## Saccharomyces cerevisiae Bud site selection protein 9 (BUD9)

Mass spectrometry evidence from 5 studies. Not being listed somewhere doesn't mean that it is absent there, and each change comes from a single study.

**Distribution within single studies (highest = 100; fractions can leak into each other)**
- fractions of cultured cells: ER membranes, Rtn1 immunoisolation 100, carbonate-washed membranes 45, crude membranes 21, whole 12

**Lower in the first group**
- chromatin fraction of alpha-factor G1-arrested Saccharomyces cerevisiae cells | Zeocin vs untreated, in wild-type cells | 1.9-fold (n=3)

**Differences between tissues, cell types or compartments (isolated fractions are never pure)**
- Saccharomyces cerevisiae cells expressing Elo3 bait grown in SCD complete medium | Elo3-isolated ER membranes vs whole cell lysate | 12-fold higher (n=3)
- Saccharomyces cerevisiae cells expressing Rtn1 bait grown in SCD complete medium | Rtn1-isolated ER membranes vs whole cell lysate | 15-fold higher (n=3)

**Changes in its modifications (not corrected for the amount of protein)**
- S186 and/or S189 phosphorylation (P53226): Saccharomyces cerevisiae BY4741 cells | starvation vs exponential growth | 4.3-fold lower (n=2)
- S244 phosphorylation (P53226): Saccharomyces cerevisiae cells grown in synthetic dextrose complete medium | rapamycin for 1 h vs untreated, in npr1 deletion cells | 1.9-fold higher (n=3)
- S244 phosphorylation (P53226): Saccharomyces cerevisiae wild-type cells grown in synthetic dextrose complete medium | nitrogen starvation vs exponential growth, wild type | 6.8-fold higher (n=6)
- S332 phosphorylation (P53226): Saccharomyces cerevisiae wild-type cells grown in synthetic dextrose complete medium | nitrogen starvation vs exponential growth, wild type | 1.6-fold higher (n=6)
- S379 phosphorylation (P53226): Saccharomyces cerevisiae wild-type cells grown in synthetic dextrose complete medium | nitrogen starvation vs exponential growth, wild type | 4.2-fold higher (n=6)
- S406 phosphorylation (P53226): Saccharomyces cerevisiae BY4741 cells | starvation vs exponential growth | 3.8-fold lower (n=2)
- T296 phosphorylation (P53226): Saccharomyces cerevisiae wild-type cells grown in synthetic dextrose complete medium | nitrogen starvation vs exponential growth, wild type | 1.7-fold lower (n=6)
- T376 phosphorylation (P53226): Saccharomyces cerevisiae wild-type cells grown in synthetic dextrose complete medium | nitrogen starvation vs exponential growth, wild type | 4.5-fold higher (n=6)